**cyn-6 Peptidyl-prolyl cis-trans isomerase 6, Caenorhabditis elegans [P52014]**

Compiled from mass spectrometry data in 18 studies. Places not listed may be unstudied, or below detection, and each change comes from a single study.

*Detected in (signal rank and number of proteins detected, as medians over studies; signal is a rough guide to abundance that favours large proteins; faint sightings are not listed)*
• L4 larva  no. 750 of 6000 (1 study)
• embryo  no. 450 of 1900 (1 study)
• young adult  no. 900 of 5200 (2 studies, 720 to 1100)
• larva  no. 740 of 3300 (1 study)
• whole body  no. 1200 of 5100 (6 studies, 440 to 1800)
• dauer larva  no. 1100 of 3100 (1 study)
• adult worm  no. 980 of 2100 (1 study)
• whole animal  no. 1600 of 5200 (2 studies, 1300 to 2000)
• whole organism  no. 1800 of 4500 (5 studies, 890 to 2700)

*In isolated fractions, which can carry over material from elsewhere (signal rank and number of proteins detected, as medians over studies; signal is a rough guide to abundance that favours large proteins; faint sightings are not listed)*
• L4 larva, mitochondria  no. 850 of 5900 (1 study)

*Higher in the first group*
• L3 larvae (exiting dauer) vs dauer larvae — whole daf-2(e1370) mutant Caenorhabditis elegans larvae — 2.1× (n=3)

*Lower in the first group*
• adult day 10 vs adult day 1 — single whole adult Caenorhabditis elegans worms — 3.5× (n=10)
• adult day 10 vs adult day 5 — single whole adult Caenorhabditis elegans worms — 2.5× (n=10)
• cisplatin (300 ug/ml, 6 h) vs untreated, in sek-1 mutants — 1-day-old adult Caenorhabditis elegans sek-1 mutant worms — 1.4× (n=4)